Title: hscA, Chaperone protein HscA homolog in Bordetella pertussis

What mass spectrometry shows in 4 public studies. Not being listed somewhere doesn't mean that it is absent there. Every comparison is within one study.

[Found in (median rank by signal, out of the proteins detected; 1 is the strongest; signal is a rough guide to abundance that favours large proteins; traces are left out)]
cultured cells: #580 of 1500 (4 studies, 320 to 910)

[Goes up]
hfq deletion vs wild type, both in iron-depleted medium [Bordetella pertussis Tohama I cultured in Steiner-Scholte medium]: 2.2-fold (n=4)
iron-depleted vs iron-replete medium, hfq mutant [Bordetella pertussis Tohama I cultured in Steiner-Scholte medium]: 3.7-fold (n=4)

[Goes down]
JN1 rplN 5'-UTR mutant vs wild type [Bordetella pertussis Tohama I bacterial cells grown in Stainer-Scholte medium]: 1.8-fold (n=3)